Title: GOLT1B – Golgi transport 1B, Chlorocebus sabaeus

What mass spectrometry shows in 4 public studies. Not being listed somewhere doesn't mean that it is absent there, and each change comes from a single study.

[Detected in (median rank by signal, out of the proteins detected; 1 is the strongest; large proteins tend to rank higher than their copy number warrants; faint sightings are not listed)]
• COS-7 cells [no. 2200 of 7900 (1 study)]
• Vero E6 cells [no. 2100 of 4000 (1 study)]
• Vero E6 cells (Chlorocebus sabaeus with Severe acute respiratory syndrome coronavirus 2) [no. 2600 of 4300 (2 studies, 2400 to 2700)]

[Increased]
• SARS-CoV-2 infection (24 h) vs mock — Vero E6 African green monkey kidney cells — 1.3× (n=3)